2-Oxobutyric acid

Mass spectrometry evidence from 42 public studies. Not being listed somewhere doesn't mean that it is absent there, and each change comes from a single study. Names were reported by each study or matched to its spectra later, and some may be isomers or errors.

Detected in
* blood plasma (Homo sapiens): 13 studies
* liver (Mus musculus): 6 studies
* K562 cells (Homo sapiens): 4 studies
* blood serum (Homo sapiens): 3 studies
* kidney (Mus musculus): 3 studies
* cerebrospinal fluid (Homo sapiens): 2 studies
* aortic endothelial cells (Bos taurus): 1 study
* L1 larva (Caenorhabditis elegans): 1 study
* blood serum (Homo sapiens with Plasmodium falciparum): 1 study
* U2OS cells (Homo sapiens): 1 study
* cortical organoids (Homo sapiens): 1 study
* CAR-T cells (Homo sapiens): 1 study
* SEM cells (Homo sapiens): 1 study
* left ventricle (Homo sapiens): 1 study
* right atrium (Homo sapiens): 1 study
* right ventricle (Homo sapiens): 1 study
* blood serum (Mus musculus): 1 study
* kidney cortex (Mus musculus): 1 study
* hypothalamus neurons (Mus musculus): 1 study
* MEL cells (Mus musculus): 1 study
* erythroid progenitor cells (Mus musculus): 1 study
* heart (Mus musculus): 1 study
* blood plasma (Mus musculus): 1 study
* feces (Mus musculus): 1 study
* cerebrospinal fluid (Mus musculus): 1 study
* cultured cells (Mycobacterium tuberculosis): 1 study
* urine (Rattus norvegicus): 1 study
* blood plasma (Rattus norvegicus): 1 study
* feces (microbial community with Homo sapiens): 1 study

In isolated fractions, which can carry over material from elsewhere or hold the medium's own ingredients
* CAR-T cells, culture medium (Homo sapiens): 1 study
* culture medium (Mus musculus): 1 study

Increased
* blood plasma of obese adults vs blood plasma of lean adults without neuropathy; obesity without neuropathy vs lean controls: 1.8-fold (n=43)
* blood plasma of obese adults vs blood plasma of lean adults without neuropathy; obese with neuropathy vs lean controls: 1.5-fold (n=43)
* blood plasma of healthy adults with overweight or obesity; high-dose glucagon infusion 71 h vs before infusion: 1.8-fold (n=10)
* blood plasma of healthy adults with overweight or obesity; high-dose glucagon vs placebo, both at 71 h of infusion: 1.9-fold (n=10)
* blood plasma of untrained adult men in the moderate-intensity exercise arm; 3 h after moderate-intensity exercise vs before exercise: 2.3-fold (n=9)
* blood plasma of untrained adult men in the sprint-interval exercise arm; 3 h after sprint-interval exercise vs before exercise: 1.8-fold (n=10)
* serum of children; Plasmodium falciparum malaria vs before infection: 2.8-fold (n=99)
* serum of patients tested for SARS-CoV-2; moderate COVID-19 vs SARS-CoV-2 negative: 2.3-fold (n=15)
* serum of patients tested for SARS-CoV-2; severe COVID-19 vs SARS-CoV-2 negative: 3.8-fold (n=15)
* human K562 cells; GF109203X (5 µM, 6 days) vs vehicle, both in 100 nM folic acid: 1.9-fold (n=4)

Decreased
* blood plasma of untrained adult men in the sprint-interval exercise arm; immediately after sprint-interval exercise vs before exercise: 2.4-fold (n=10)
* Tumor Interstitial Fluid Medium (TIFM) for culturing mouse pancreatic ductal adenocarcinoma cells; spent medium after 24 h with cells vs unspent medium, in TIFM: 3.4-fold (n=6)

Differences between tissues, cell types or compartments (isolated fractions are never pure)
* Mus musculus; liver vs kidney: 1.6-fold higher (n=3)